Homo sapiens STYX – Serine/threonine/tyrosine-interacting protein

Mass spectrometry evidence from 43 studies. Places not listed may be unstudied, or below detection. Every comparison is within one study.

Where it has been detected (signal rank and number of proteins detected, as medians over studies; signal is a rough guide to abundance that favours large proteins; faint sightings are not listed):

neutrophils	rank 1500 of 5000 (1 study)
2-cell embryo	rank 3100 of 6100 (1 study)
germinal vesicle oocytes	rank 3100 of 6000 (1 study)
trophectoderm-like cells	rank 4400 of 8600 (1 study)
HFFF-TERT fibroblasts (Homo sapiens with human cytomegalovirus)	rank 3900 of 5800 (1 study)
PC-3 cells	rank 4700 of 8300 (2 studies, 4600 to 4700)
Jurkat cells	rank 4600 of 7700 (1 study)
induced pluripotent stem cells	rank 5100 of 8800 (4 studies, 4600 to 6300)
NALM-6 cells	rank 5000 of 8100 (1 study)
MFM223 and MDA-MB-231 cells	rank 4800 of 6900 (1 study)
embryonic stem cells	rank 4900 of 7200 (1 study)
HEK293 Flp-In cells	rank 5400 of 8400 (1 study)
LNCaP cells	rank 5500 of 8800 (1 study)
lymphoma cell lines	rank 5700 of 9100 (1 study)
HT-29 cells	rank 5200 of 7500 (1 study)
Huh7 cells	rank 5900 of 9500 (2 studies, 5100 to 6700)
K562 cells	rank 5500 of 8100 (1 study)
HMC3 cells	rank 5500 of 8200 (1 study)
PANC-1 cells	rank 5800 of 8400 (1 study)
1321N1 cells	rank 6600 of 11000 (1 study)
U2OS cells	rank 6100 of 8700 (1 study)
HCT116 cells	rank 6500 of 9700 (2 studies, 5700 to 7300)
embryoid bodies	rank 6400 of 9500 (1 study)
MDA-MB-468 cells	rank 7100 of 11000 (1 study)
SK-MEL-28 cells	rank 7300 of 11000 (1 study)
iPSC-derived cardiomyocytes	rank 7500 of 11000 (1 study)

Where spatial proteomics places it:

cytosol	NCI-H2009 cells, SGBS adipocytes, SGBS preadipocytes

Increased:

human HEK293T cells | MLN4924 (2 µM, 24 h) vs DMSO | 2.1x (n=3)
human induced pluripotent stem cells 201B7 vs human dermal fibroblasts HDF1388 in culture | iPSC 201B7 vs parental dermal fibroblasts | 1.8x (n=3)
human induced pluripotent stem cells differentiated into keratinocytes in culture | passage 0 vs day 17 of differentiation | 1.6x (n=5)
human MIA PaCa-2 pancreatic cancer cells | hydroxychloroquine vs water control | quantified only in HCQ (n=3)
in vitro differentiated human SGBS adipocytes | rosiglitazone vs DMSO (4 days) | 1.5x (n=4)
in vitro differentiated human SGBS adipocytes | 10 µM TBBPS vs DMSO (4 days) | 2x (n=4)
in vitro differentiated human SGBS adipocytes | 10 µM TCBPS vs DMSO (4 days) | 1.7x (n=4)
in vitro differentiated human SGBS adipocytes | rosiglitazone vs DMSO (8 days) | 1.5x (n=3); this study has 2 more such comparisons

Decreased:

human A549 cells | influenza A virus infection (18 h) vs mock | 1.8x (n=3)
human HCC827 lung adenocarcinoma cells | gefitinib-resistant HCC827/GR vs parental HCC827 | quantified only in HCC827 parental (n=3)
human HCT-116 colon cancer cells | CB039 (24 h) vs DMSO | 2.1x (n=4)
H9 human embryonic stem cells differentiating into induced neurons by NGN2 induction | day 2 vs day 0 of neuronal differentiation | 1.5x (n=2)
H9 human embryonic stem cells differentiating into induced neurons by NGN2 induction | day 4 vs day 0 of neuronal differentiation | 1.7x (n=2)
H9 human embryonic stem cells differentiating into induced neurons by NGN2 induction | day 6 vs day 0 of neuronal differentiation | 1.9x (n=2)
H9 human embryonic stem cells differentiating into induced neurons by NGN2 induction | day 8 vs day 0 of neuronal differentiation | 2x (n=2); this study has 2 more such comparisons
human iPSC-derived cells carrying doxycycline-inducible NGN2, cultured feeder-free | day 7 of neuronal induction vs undifferentiated iPSCs | quantified only in iPSC (n=3)
human induced pluripotent stem cells differentiated into keratinocytes in culture | day 17 of differentiation vs day 0 | 2.1x (n=5)
human KOLF2.1J iPSCs differentiated into neurons in culture | day 3 of neuronal differentiation vs undifferentiated iPSCs | 3.1x (n=5)
human KOLF2.1J iPSCs differentiated into neurons in culture | day 7 of neuronal differentiation vs undifferentiated iPSCs | quantified only in day 0 (n=5)
human KOLF2.1J iPSCs differentiated into neurons in culture | day 10 of neuronal differentiation vs undifferentiated iPSCs | quantified only in day 0 (n=5)
human KOLF2.1J iPSCs differentiated into neurons in culture | day 14 of neuronal differentiation vs undifferentiated iPSCs | 8.9x (n=5); this study has 2 more such comparisons
human Ff-I01 iPSCs differentiated into hepatocyte-like cells in 2D culture | day 4 of differentiation vs day 0 iPSCs | 1.6x (n=2)
human Ff-I01 iPSCs differentiated into hepatocyte-like cells in 2D culture | day 7 of differentiation vs day 0 iPSCs | 2.7x (n=3)
human Ff-I01 iPSCs differentiated into hepatocyte-like cells in 2D culture | day 9 of differentiation vs day 0 iPSCs | 2.4x (n=3)
human Ff-I01 iPSCs differentiated into hepatocyte-like cells in 2D culture | day 11 of differentiation vs day 0 iPSCs | 2.1x (n=3); this study has 3 more such comparisons
human LNCaP cells | compound T (48 h) vs DMSO | 2.9x (n=3)
human MCF7 breast cancer cells | tamoxifen-resistant (TAMR) vs parental, both serum-starved and unstimulated | 1.7x (n=3)
human MDA-MB-231 breast cancer cells | CD44 siRNA knockdown vs control | 1.3x (n=3)
human MDA-MB-231 breast cancer cells | palbociclib (7 days) vs DMSO, in serum-containing medium | 1.4x (n=2)
human NCI-H1944 lung adenocarcinoma cells | IFN-γ (24 h) vs no IFN-γ, both with negative control siRNA | 1.3x (n=3)
human NCI-H1944 lung adenocarcinoma cells | IFN-γ (48 h) vs no IFN-γ, both with negative control siRNA | 1.6x (n=3)
human NCI-H1944 lung adenocarcinoma cells | IFN-γ (48 h) vs no IFN-γ, both with PTP4A1 siRNA | 1.8x (n=3)
pancreatic cells differentiated in vitro from human embryonic stem cell line HUES8 | day 59 duct-like organoids vs day 13 pancreatic progenitors | 1.4x (n=3)
human PC3 cells | compound T (48 h) vs DMSO | 2.6x (n=3)
in vitro differentiated human SGBS adipocytes | 10 µM TBBPA vs DMSO (8 days) | 1.8x (n=4)
PMA-differentiated human THP-1 macrophages | MVA infection (12 h) vs mock-infected (12 h) | 1.5x (n=2)
PMA-differentiated human THP-1 macrophages | MVA infection with cytosine arabinoside (12 h) vs mock-infected (12 h) | 1.5x (n=2)

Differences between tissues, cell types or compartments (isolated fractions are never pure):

Homo sapiens CD4+ T cells | nucleus vs cytosol, resting cells | 5.8x lower (n=3)
Homo sapiens CD4+ T cells | membrane/organelle fraction vs cytosol, resting cells | 2.7x lower (n=3)

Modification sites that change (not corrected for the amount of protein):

S193 phosphorylation (Q8WUJ0): human cardiac myocytes (HCM) in culture | 10% serum (10 min) vs untreated | 1.7x higher (n=4)
S193 and/or S201 phosphorylation (Q8WUJ0): human BL-2 Burkitt lymphoma cells | 30 min anti-IgM stimulation vs unstimulated, both with DMSO solvent | 1.8x higher (n=2)